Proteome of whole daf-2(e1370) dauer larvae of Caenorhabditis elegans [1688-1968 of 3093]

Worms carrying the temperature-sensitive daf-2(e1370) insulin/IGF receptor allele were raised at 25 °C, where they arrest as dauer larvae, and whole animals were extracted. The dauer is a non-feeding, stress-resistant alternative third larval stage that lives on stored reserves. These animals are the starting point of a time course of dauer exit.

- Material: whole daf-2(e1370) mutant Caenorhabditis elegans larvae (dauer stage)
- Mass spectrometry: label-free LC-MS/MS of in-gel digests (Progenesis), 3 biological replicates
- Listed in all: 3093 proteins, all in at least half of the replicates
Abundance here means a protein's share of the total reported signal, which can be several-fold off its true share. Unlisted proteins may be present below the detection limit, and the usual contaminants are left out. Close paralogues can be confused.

- mcm-3 – DNA helicase | 17 ppm
- arl-1 – ADP-ribosylation factor-like protein 1 | 17 ppm
- eat-3 – Dynamin-like GTPase OPA1, mitochondrial | 17 ppm
- ttr-8 – TransThyretin-Related family domain | 17 ppm
- C18C4.5 – GRIP domain-containing protein | 17 ppm
- lars-2 – Leucyl Amino-acyl tRNA Synthetase | 17 ppm
- CELE_K11G9.1 – Carboxylic ester hydrolase | 17 ppm
- cash-1 – CKA And Striatin Homolog | 17 ppm
- mtre-1 – Uncharacterized protein mtre-1 | 17 ppm
- cyp-34a9 – CYtochrome P450 family | 17 ppm
- F25B5.6 – Putative folylpolyglutamate synthase | 17 ppm
- ttr-35 – TransThyretin-Related family domain | 16 ppm
- frm-4 – FERM domain (Protein4.1-ezrin-radixin-moesin) family | 16 ppm, seen in 2 of 3
- mppb-1 – Mitochondrial-processing peptidase subunit beta | 16 ppm
- gstk-1 – Glutathione S-transferase kappa 1 | 16 ppm
- atp-6 – ATP synthase subunit a | 16 ppm
- pabp-2 – PolyA Binding Protein (Nuclear) | 16 ppm
- aly-3 – Ref/ALY RNA export adaptor family | 16 ppm
- mmab-1 – MethylMalonic Aciduria type B homolog | 16 ppm
- C54F6.15 – Cys-rich protein | 16 ppm, seen in 2 of 3
- bag-1 – BAG family molecular chaperone regulator 1 | 16 ppm
- ubr-4 – UBR E3 ubiquitin ligase homolog | 16 ppm
- C50D2.7 – Probable ADP-dependent glucokinase | 16 ppm
- CELE_R12E2.13 – MIR domain-containing protein | 16 ppm
- dylt-1 – DYnein Light chain (Tctex type) | 16 ppm
- mrps-7 – Small ribosomal subunit protein uS7m | 16 ppm
- aagr-2 – Acid Alpha Glucosidase Relate | 16 ppm
- csn-1 – COP9 signalosome complex subunit 1 | 16 ppm
- abts-1 – Anion exchange protein | 16 ppm
- pxn-1 – Peroxidasin homolog pxn-1 | 16 ppm
- pat-6 – Paralyzed arrest at two-fold protein 6 | 16 ppm
- gst-29 – Glutathione S-Transferase | 16 ppm
- vps-32.1 – Related to yeast Vacuolar Protein Sorting factor | 16 ppm
- CELE_R07E4.3 – Cytochrome b-c1 complex subunit 8 | 16 ppm
- CELE_Y52E8A.3 – protein-disulfide reductase | 16 ppm
- CELE_VM106R.1 – BTB domain-containing protein | 16 ppm
- F33H2.3 – Acidic leucine-rich nuclear phosphoprotein 32-related protein 1 | 16 ppm
- ubc-7 – Probable ubiquitin-conjugating enzyme E2 7 | 16 ppm
- CELE_Y53G8AR.6 – SAP domain-containing protein | 16 ppm
- cdc-5l – Cell Division Cycle related | 16 ppm
- mrps-28 – Mitochondrial Ribosomal Protein, Small | 16 ppm
- clk-1 – NADPH-dependent 3-demethoxyubiquinone 3-hydroxylase, mitochondrial | 16 ppm
- garr-1 – Probable H/ACA ribonucleoprotein complex subunit 1-like protein | 15 ppm
- unc-16 – JNK-interacting protein | 15 ppm
- nbet-1 – BET1 homolog | 15 ppm
- pkc-1 – Protein kinase C | 15 ppm
- lbp-4 – Fatty acid-binding protein homolog 4 | 15 ppm
- hsr-9 – Protein hsr-9 | 15 ppm
- nono-1 – NONO (Conserved nuclear protein, aka PSF) homolog | 15 ppm
- ttr-26 – TransThyretin-Related family domain | 15 ppm
- ncbp-2 – Nuclear cap-binding protein subunit 2 | 15 ppm
- fkb-4 – Peptidyl-prolyl cis-trans isomerase | 15 ppm
- CELE_Y46E12BL.2 – Ribosomal RNA-processing protein 12-like conserved domain-containing protein | 15 ppm
- heh-1 – Putative protein heh-1 | 15 ppm
- lsm-4 – Probable U6 snRNA-associated Sm-like protein LSm4 | 15 ppm
- dis-3 – Probable exosome complex exonuclease RRP44 | 15 ppm
- CELE_F40F8.5 – Secreted protein | 15 ppm
- acin-1 – ACINus (Mammalian Apoptotic Chromatin condensation Inducer in the Nucleus) homolog | 15 ppm
- ndx-6 – Putative nudix hydrolase 6 | 15 ppm
- C50F4.16 – Uridine diphosphate glucose pyrophosphatase NUDT14 | 15 ppm
- C18B2.5 – G domain-containing protein | 15 ppm
- CELE_ZC204.12 – MATH domain-containing protein | 15 ppm
- spg-20 – SPG (Spastic paraplegia) | 15 ppm
- CELE_M106.3 – Prostaglandin reductase 2 | 15 ppm
- unc-68 – Ryanodine receptor | 15 ppm
- ttr-30 – TransThyretin-Related family domain | 15 ppm
- trpp-3 – Trafficking protein particle complex subunit 3 homolog | 15 ppm
- CELE_F45F2.9 – 5'-deoxynucleotidase HDDC2 | 15 ppm
- K07E1.1 – Probable inactive acireductone dioxygenase 2 | 15 ppm
- otub-1 – Ubiquitin thioesterase otubain-like | 15 ppm
- agef-1 – Arf-1 Guanine nucleotide Exchange Factor homolog | 15 ppm
- CELE_Y54G11A.7 – Tetratricopeptide repeat protein 38 | 15 ppm
- cpna-1 – Copine family protein 1 | 15 ppm
- ptps-1 – Putative 6-pyruvoyl tetrahydrobiopterin synthase | 15 ppm
- metl-1 – tRNA (guanine-N(7)-)-methyltransferase | 15 ppm
- CELE_K11D12.7 – BPTI/Kunitz inhibitor domain-containing protein | 15 ppm
- CELE_Y43F8C.7 – ER membrane protein complex subunit 10 | 15 ppm
- ufc-1 – Ubiquitin-fold modifier-conjugating enzyme 1 | 15 ppm
- soc-2 – Leucine-rich repeat protein soc-2 | 14 ppm
- mrps-16 – Small ribosomal subunit protein bS16m | 14 ppm
- C07G3.10 – Fatty-acid and retinol-binding protein 1 | 14 ppm
- gut-2 – U6 snRNA-associated Sm-like protein LSm2 | 14 ppm
- sel-9 – Suppressor/enhancer of lin-12 protein 9 | 14 ppm
- CELE_M70.3 – Domain of unknown function WSN domain-containing protein | 14 ppm, seen in 2 of 3
- rpb-2 – DNA-directed RNA polymerase II subunit RPB2 | 14 ppm
- copz-1 – Probable coatomer subunit zeta | 14 ppm
- faah-4 – Monoglyceride lipase faah-4 | 14 ppm
- CELE_K02D7.1 – Purine nucleoside phosphorylase | 14 ppm
- xpo-3 – EXPOrtin (Nuclear export receptor) | 14 ppm
- CELE_K10C3.5 – Elongation factor-like 1 | 14 ppm
- D2023.4 – Thialysine N-epsilon-acetyltransferase | 14 ppm
- emg-1 – Ribosomal RNA small subunit methyltransferase nep-1 | 14 ppm
- mtx-2 – Metaxin-2 homolog | 14 ppm
- csn-3 – COP9 signalosome complex subunit 3 | 14 ppm
- CELE_T04A11.1 – Phenazine biosynthesis-like domain-containing protein | 14 ppm
- col-117 – COLlagen | 14 ppm
- npp-6 – Nuclear Pore complex Protein | 14 ppm
- CELE_T11B7.5 – Secreted protein | 14 ppm
- gst-15 – Glutathione S-Transferase | 14 ppm
- C23H4.6 – AAA_23 domain-containing protein | 14 ppm, seen in 2 of 3
- C45G9.5 – Uncharacterized protein C45G9.5 | 14 ppm, seen in 2 of 3
- C06E4.3 – DeHydrogenases, Short chain | 14 ppm
- CELE_F22G12.4 – ANK_REP_REGION domain-containing protein | 14 ppm
- T19C3.3 – Uncharacterized protein T19C3.3 | 14 ppm, seen in 2 of 3
- cul-2 – Cullin-2 | 14 ppm
- CELE_F35F10.6 – DUF2470 domain-containing protein | 14 ppm
- mpc-1 – Probable mitochondrial pyruvate carrier 1 | 14 ppm, seen in 2 of 3
- rbd-1 – RBD (RNA binding domain) protein | 14 ppm
- metr-1 – Probable methionine synthase | 14 ppm
- rsks-1 – Ribosomal protein S6 kinase beta | 14 ppm
- mrps-6 – Mitochondrial Ribosomal Protein, Small | 14 ppm
- rpa-2 – Replication Protein A homolog | 14 ppm
- B0507.10 – Protein containing ALS2cr12 (ALS2CR12) signature | 14 ppm
- mlc-5 – Myosin-2 essential light chain | 14 ppm
- CELE_Y11D7A.10 – Transposase | 14 ppm
- tag-10 – DPPIV_N domain-containing protein | 14 ppm
- dhfr-1 – Putative dihydrofolate reductase | 14 ppm
- npp-15 – Nuclear pore complex protein 15 | 14 ppm
- ugt-1 – UDP-GlucuronosylTransferase | 13 ppm
- C47B2.2 – Phosphoribosyltransferase domain-containing protein | 13 ppm
- dnj-7 – DNaJ domain (Prokaryotic heat shock protein) | 13 ppm
- eps-8 – EPS (Human endocytosis) related | 13 ppm
- gpx-1 – Glutathione peroxidase 1 | 13 ppm
- CELE_Y38E10A.24 – Complex I-B12 | 13 ppm
- lys-1 – Lysozyme-like protein 1 | 13 ppm
- CELE_K07C11.7 – Calcineurin-like phosphoesterase domain-containing protein | 13 ppm
- dhs-22 – DeHydrogenases, Short chain | 13 ppm
- top-2 – DNA topoisomerase 2 top-2 | 13 ppm
- ttr-3 – Transthyretin-like protein 3 | 13 ppm
- fecl-1 – FErroChelatase-Like | 13 ppm
- lsm-6 – LSM Sm-like protein | 13 ppm
- CELE_F10E7.5 – Ribosome assembly factor mrt4 | 13 ppm
- pqn-24 – Prion-like-(Q/N-rich)-domain-bearing protein | 13 ppm
- gst-12 – Glutathione S-Transferase | 13 ppm
- akap-1 – KH domain-containing protein akap-1 | 13 ppm
- CELE_T12D8.9 – Protein PFC0760c-like | 13 ppm
- szy-2 – Suppressor of ZYg-1 | 13 ppm
- cth-1 – CystaTHionine gamma lyase | 13 ppm
- CELE_K10D6.2 – Clc-like protein | 13 ppm
- CELE_Y26E6A.3 – Methyltransferase-like 26 | 13 ppm
- CELE_F52A8.1 – Uncharacterized protein | 13 ppm
- arx-3 – ARp2/3 compleX component | 13 ppm
- CELE_T08G11.1 – Vacuolar protein sorting-associated protein 13 | 13 ppm
- kcc-1 – K+/Cl-Cotransporter | 13 ppm
- rnp-3 – RNP (RRM RNA binding domain) containing | 13 ppm
- haly-1 – Histidine ammonia-lyase | 13 ppm
- haao-1 – 3-hydroxyanthranilate 3,4-dioxygenase | 13 ppm
- csn-5 – COP9 signalosome complex subunit 5 | 13 ppm
- unc-73 – DH domain-containing protein | 13 ppm
- mrpl-34 – Mitochondrial Ribosomal Protein, Large | 13 ppm
- glrx-22 – Glutaredoxin domain-containing protein | 13 ppm
- gob-1 – Trehalose-phosphatase | 13 ppm
- rpb-8 – Probable DNA-directed RNA polymerases I, II, and III subunit RPABC3 | 13 ppm
- C06C6.7 – Domain of unknown function WSN domain-containing protein | 13 ppm, seen in 2 of 3
- tsg-101 – Tumor Susceptibility Gene homolog | 13 ppm
- F57B9.1 – Putative pyridoxamine 5'-phosphate oxidase | 13 ppm
- ctc-1 – Cytochrome c oxidase subunit 1 | 12 ppm
- eif-1.a – Eukaryotic Initiation Factor | 12 ppm, seen in 2 of 3
- chd-7 – Chromodomain and Helicase Domain protein | 12 ppm
- C50F2.4 – DUF281 domain-containing protein | 12 ppm
- nep-17 – NEPrilysin metallopeptidase family | 12 ppm
- crn-2 – Cell death-related nuclease 2 | 12 ppm
- CELE_Y45G5AL.1 – Late endosomal/lysosomal adaptor and MAPK and MTOR activator 1 | 12 ppm
- lec-10 – Galectin | 12 ppm
- CELE_Y60C6A.2 – Venom protein | 12 ppm
- tni-3 – Troponin I 3 | 12 ppm, seen in 2 of 3
- fcp-1 – RNA polymerase II subunit A C-terminal domain phosphatase | 12 ppm
- nlp-36 – Neuropeptide-like peptide 36 | 12 ppm
- pat-3 – Integrin beta pat-3 | 12 ppm
- CELE_Y58A7A.1 – Copper transport protein | 12 ppm
- CELE_F20A1.10 – Transcellular chaperone signaling (X)cross tissue | 12 ppm, seen in 2 of 3
- pqn-87 – Prion-like-(Q/N-rich)-domain-bearing protein | 12 ppm
- CELE_F28H1.4 – MARVEL domain-containing protein | 12 ppm
- fbxa-65 – F-box A protein | 12 ppm
- fln-2 – FiLamiN (Actin binding protein) homolog | 12 ppm
- mrp-3 – Uncharacterized protein | 12 ppm
- CELE_F49E2.5 – Nucleolar protein 16 | 12 ppm
- ddx-17 – DEAD boX helicase homolog | 12 ppm
- ufl-1 – E3 UFM1-protein ligase 1 homolog | 12 ppm
- CELE_T01C8.2 – PHB domain-containing protein | 12 ppm
- ppt-1 – Palmitoyl-protein thioesterase 1 | 12 ppm
- ZK1098.4 – Translation initiation factor eIF2B subunit alpha | 12 ppm
- CELE_ZK899.2 – Acyltransferase 3 domain-containing protein | 12 ppm
- CELE_Y12A6A.1 – TPM domain-containing protein | 12 ppm
- emr-1 – Emerin homolog 1 | 12 ppm
- CELE_F25B4.5 – Pre-mRNA-processing factor 39 | 12 ppm
- mrps-34 – Mitochondrial Ribosomal Protein, Small | 12 ppm
- saps-1 – Serine/threonine-protein phosphatase 6 regulatory subunit | 12 ppm
- hint-3 – HIstidiNe Triad nucleotide-binding protein | 12 ppm
- tbb-4 – Tubulin beta-4 chain | 12 ppm
- rsp-4 – Probable splicing factor, arginine/serine-rich 4 | 12 ppm
- pat-4 – Integrin-linked protein kinase homolog pat-4 | 12 ppm
- C18E9.2 – Translocation protein SEC62 | 12 ppm
- uso-1 – USO1 (Yeast transport protein) homolog | 12 ppm
- cyn-15 – CYclophyliN | 12 ppm, seen in 2 of 3
- mrps-14 – Small ribosomal subunit protein uS14m | 12 ppm
- CELE_F49C12.9 – UBA domain-containing protein | 12 ppm
- rpn-6.2 – Probable 26S proteasome regulatory subunit rpn-6.2 | 12 ppm, seen in 2 of 3
- C52A10.1 – Carboxylic ester hydrolase | 12 ppm
- T24H10.1 – Putative transcription elongation factor S-II | 12 ppm
- tag-131 – Neuferricin homolog | 12 ppm
- CELE_F37H8.3 – HAD family phosphatase | 11 ppm
- CELE_T12D8.10 – BolA family protein | 11 ppm
- ogt-1 – O-linked GlcNAc Transferase | 11 ppm
- CELE_F55B12.10 – Thymosin beta-4 | 11 ppm
- Y47D3A.21 – Density-regulated protein homolog | 11 ppm
- CELE_Y54H5A.1 – Glutamate-rich WD repeat-containing protein 1 | 11 ppm
- Y18D10A.3 – NAD(P)H-hydrate epimerase | 11 ppm
- CELE_F30F8.9 – Letm1 RBD domain-containing protein | 11 ppm
- gst-24 – Glutathione S-Transferase | 11 ppm
- prp-21 – Pre-RNA processing 21 | 11 ppm
- nduo-1 – NADH-ubiquinone oxidoreductase chain 1 | 11 ppm
- W03F9.1 – Zinc finger protein ZPR1 homolog | 11 ppm
- ifet-1 – Translational repressor ifet-1 | 11 ppm
- cls-2 – CLASP family of microtubule-binding proteins | 11 ppm
- hrpf-2 – HnRNP F homolog | 11 ppm
- fce-1 – CAAX prenyl protease 1 homolog | 11 ppm
- bet-2 – BET (Two bromodomains) family protein | 11 ppm, seen in 2 of 3
- ned-8 – Ubiquitin-like protein NEDD8 | 11 ppm
- dab-1 – DAB (Drosophila disabled) homolog | 11 ppm
- rbc-2 – RaBConnectin related | 11 ppm, seen in 2 of 3
- CELE_Y60C6A.1 – CX domain-containing protein | 11 ppm
- B0024.11 – Putative pseudouridine synthase B0024.11 | 11 ppm
- exos-4.2 – EXOSome (Multiexonuclease complex) component | 11 ppm
- hsp-16.2 – Heat Shock Protein | 11 ppm
- swsn-4 – SWI/SNF chromatin remodeling complex core catalytic subunit swsn-4 | 11 ppm
- spt-5 – Transcription elongation factor SPT5 | 11 ppm
- ugt-46 – Putative UDP-glucuronosyltransferase ugt-46 | 11 ppm
- mrps-17 – Small ribosomal subunit protein uS17m | 11 ppm
- cyk-3 – Ubiquitin carboxyl-terminal hydrolase cyk-3 | 11 ppm
- cut-1 – Cuticlin-1 | 11 ppm
- CELE_T03F7.7 – CRAL-TRIO domain-containing protein | 11 ppm
- mtrr-1 – Methionine synthase reductase | 11 ppm
- rpac-40 – RNA Polymerase I/III (A/C) shared subunit | 11 ppm
- dap-3 – Mammalian cell Death Associated Protein related | 11 ppm
- irg-7 – Protein irg-7 | 11 ppm
- ipla-1 – Intracellular phospholipase A1 | 11 ppm
- CELE_T13H5.4 – Matrin-type domain-containing protein | 11 ppm
- har-1 – Hemiasterlin resistant protein 1 | 11 ppm
- catp-8 – Probable manganese-transporting ATPase catp-8 | 11 ppm
- chil-10 – CHItinase-Like | 11 ppm
- cyn-12 – Peptidyl-prolyl cis-trans isomerase | 11 ppm
- C01G10.9 – Methylthioribose-1-phosphate isomerase | 11 ppm
- srp-1 – Serine or cysteine protease inhibitor | 11 ppm
- fmo-1 – Dimethylaniline monooxygenase | 11 ppm, seen in 2 of 3
- CELE_Y59A8B.8 – Gamma-soluble NSF attachment protein | 11 ppm
- mrpl-44 – Large ribosomal subunit protein mL44 | 11 ppm
- rbc-1 – RaBConnectin related | 11 ppm
- gop-3 – SAM50-like protein gop-3 | 11 ppm
- CELE_T19D12.4 – VWFA domain-containing protein | 11 ppm
- CELE_F41G3.6 – DUF2013 domain-containing protein | 10 ppm
- tram-1 – Translocating chain-associated membrane protein | 10 ppm
- ddx-23 – DEAD boX helicase homolog | 10 ppm
- tbcb-1 – Tubulin-specific chaperone B | 10 ppm
- hsp-16.48 – Heat shock protein Hsp-16.48/Hsp-16.49 | 10 ppm
- scpl-4 – Mitochondrial import inner membrane translocase subunit TIM50 | 10 ppm
- CELE_W06B4.2 – N-acetyl-D-glucosamine kinase | 10 ppm
- CELE_Y37A1B.17 – SH3 domain-containing GRB2-like protein | 10 ppm
- bub-3 – Mitotic checkpoint protein bub-3 | 10 ppm
- dnj-19 – DNaJ domain (Prokaryotic heat shock protein) | 10 ppm
- B0416.7 – Uncharacterized protein B0416.7 | 10 ppm
- mop-25.2 – MO25-like protein 2 | 10 ppm
- unc-104 – Kinesin-like protein unc-104 | 10 ppm
- pad-1 – Protein pad-1 | 10 ppm
- CELE_Y54G11A.2 – Coiled-coil domain-containing protein 25 | 10 ppm
- R04B3.2 – Putative N(4)-(beta-N-acetylglucosaminyl)-L-asparaginase | 10 ppm, seen in 2 of 3
- dys-1 – DYStrophin related | 10 ppm
- lsm-8 – LSM Sm-like protein | 10 ppm
- C23G10.8 – NADAR domain-containing protein | 10 ppm
- Y73F4A.2 – DOMON domain-containing protein Y73F4A.2 | 10 ppm
- ttb-1 – Transcription initiation factor IIB | 10 ppm, seen in 2 of 3
- col-84 – COLlagen | 10 ppm, seen in 2 of 3
- C01B10.8 – Methyltransferase domain-containing protein | 10 ppm
- tnc-2 – Troponin C, isoform 2 | 10 ppm
- cps-6 – Endonuclease G, mitochondrial | 9.9 ppm
- eak-7 – Enhancer of AKt-1 null | 9.9 ppm
- CELE_R02F2.9 – Large ribosomal subunit protein mL62 | 9.9 ppm
- vars-1 – Valyl Amino-acyl tRNA Synthetase | 9.9 ppm
- mboa-6 – Lysophospholipid acyltransferase 5 | 9.9 ppm
- B0336.3 – C3H1-type domain-containing protein | 9.9 ppm
- CELE_T09A12.5 – Stress-associated endoplasmic reticulum protein | 9.9 ppm